**Mytilus galloprovincialis MGAL_10B011470 (Protein disulfide-isomerase)**

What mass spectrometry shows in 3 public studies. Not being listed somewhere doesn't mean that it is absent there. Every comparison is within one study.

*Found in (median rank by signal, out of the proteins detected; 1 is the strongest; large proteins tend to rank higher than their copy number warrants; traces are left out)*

- gill — rank 15 of 3600 (1 study)
- oocytes — rank 17 of 2700 (1 study)
- hemocytes — rank 11 of 1100 (1 study)